## Sus scrofa Cytochrome P450 2J2 (CYP2J34)

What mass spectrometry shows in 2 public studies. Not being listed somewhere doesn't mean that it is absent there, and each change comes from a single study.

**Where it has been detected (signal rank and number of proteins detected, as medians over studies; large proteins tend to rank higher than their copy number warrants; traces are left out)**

• jejunum: #770 of 3500 (1 study)
• cecum: #860 of 3500 (1 study)
• proximal colon: #1000 of 3500 (1 study)
• distal colon: #1000 of 3200 (1 study)
• pancreas: #1500 of 6000 (1 study)
• duodenum: #1300 of 3500 (1 study)
• ileum: #1400 of 3300 (1 study)
• stomach fundus: #1400 of 2400 (1 study)
• stomach pylorus: #1600 of 3000 (1 study)